**Proteome response of human T24 bladder cancer cells to 300 nM violacein for 24 hours**

Violacein is a purple bisindole pigment made by bacteria such as Chromobacterium violaceum, and it has antimicrobial and anticancer activities. It slows the growth of bladder and cervical cancer cells and makes them more sensitive to cisplatin. Here, T24 bladder carcinoma cells were given 300 nM violacein or the DMSO vehicle for 24 hours, and their whole-cell proteomes were compared by label-free mass spectrometry.

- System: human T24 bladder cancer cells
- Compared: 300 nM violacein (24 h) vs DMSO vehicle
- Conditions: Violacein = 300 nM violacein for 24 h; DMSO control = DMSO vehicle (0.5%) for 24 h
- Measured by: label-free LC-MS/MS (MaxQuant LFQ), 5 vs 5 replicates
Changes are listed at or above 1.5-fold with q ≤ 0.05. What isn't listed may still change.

Of 3000 proteins tested, 13 were higher and 2 lower in “Violacein” than in “DMSO control”.

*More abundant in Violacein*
- HMOX1 (Heme oxygenase 1) — 6.2x, 5/5 agree, q=1e-05
- SERPINE1 (Plasminogen activator inhibitor 1) — 5.9x, 5/5 agree, q=0.003
- ICAM1 (Intercellular adhesion molecule 1) — 5.6x, 5/5 agree, q=0.001
- TNFAIP2 (Tumor necrosis factor alpha-induced protein 2) — 4.2x, 5/5 agree, q=3e-05
- PTX3 (Pentraxin-related protein PTX3) — 3.5x, 5/5 agree, q=0.003
- FN1 (Fibronectin) — 2.9x, 5/5 agree, q=0.04
- ITM2B (Integral membrane protein 2B) — 2.9x, 5/5 agree, q=0.0003
- PSAP (Prosaposin) — 2.3x, 5/5 agree, q=0.03
- SQSTM1 (Sequestosome-1) — 1.9x, 5/5 agree, q=5e-05
- SOD2 (Superoxide dismutase [Mn], mitochondrial) — 1.9x, 5/5 agree, q=0.001
- MAP1LC3B/MAP1LC3B2/MAP1LC3A (Microtubule-associated protein 1 light chain 3 beta) — 1.8x, 5/5 agree, q=0.05
- LAMA5 (Laminin subunit alpha-5) — 1.7x, 5/5 agree, q=0.05
- NT5E (5'-nucleotidase) — 1.5x, 5/5 agree, q=0.05

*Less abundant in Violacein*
- SPART (Spartin) — 1.7x, 5/5 agree, q=0.03
- MTAP (S-methyl-5'-thioadenosine phosphorylase) — 1.6x, 5/5 agree, q=0.01

A small set of proteins pass the test, and most of them rise. The largest is heme oxygenase 1, and SOD2 and sequestosome-1 also go up, which together point to an oxidative stress response. Several classic NF-kB and inflammation-induced proteins (ICAM1, SERPINE1, TNFAIP2, PTX3) increase too, along with the autophagy marker LC3.